## Zea mays Ketol-acid reductoisomerase (LOC100193695) [B4FFZ2]

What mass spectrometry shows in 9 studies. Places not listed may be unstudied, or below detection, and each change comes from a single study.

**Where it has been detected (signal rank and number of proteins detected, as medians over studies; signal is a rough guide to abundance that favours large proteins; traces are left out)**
root [#210 of 1000 (4 studies, 160 to 260)]
root (Zea mays with Herbaspirillum seropedicae) [#260 of 1000 (1 study)]
embryo [#740 of 1700 (1 study)]
leaf [#780 of 1500 (3 studies, 340 to 1000)]

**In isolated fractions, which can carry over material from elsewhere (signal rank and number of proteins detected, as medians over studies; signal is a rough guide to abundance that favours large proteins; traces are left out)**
leaf, depleted of abundant proteins [#230 of 2100 (1 study)]
root apoplast, apoplastic fluid [#290 of 1200 (1 study)]

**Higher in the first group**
water stress vs well-watered — leaves of drought-sensitive popcorn inbred line L61 (Zea mays var. everta) — 1.8× (n=3)

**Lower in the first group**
callus induced from immature embryo (one month) vs immature embryo — callus induced in culture from immature zygotic embryos of maize Tuxpeño VS-535 vs immature zygotic embryos of maize Tuxpeño VS-535 — 1.6× (n=3)
mature embryo vs immature embryo — mature zygotic embryos of maize Tuxpeño VS-535 vs immature zygotic embryos of maize Tuxpeño VS-535 — 1.8× (n=3)